DG O-38:5

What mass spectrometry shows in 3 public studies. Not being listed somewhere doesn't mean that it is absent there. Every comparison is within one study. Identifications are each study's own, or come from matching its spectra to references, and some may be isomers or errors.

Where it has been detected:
skeletal muscle (Danio rerio) | 1 study
MIA PaCa-2 cells (Homo sapiens) | 1 study
cerebral cortex (Mus musculus) | 1 study
liver (Mus musculus) | 1 study

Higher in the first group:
aged (112 weeks) vs young (8 weeks), in liver of male C57BL/6J mice: 3× (n=5)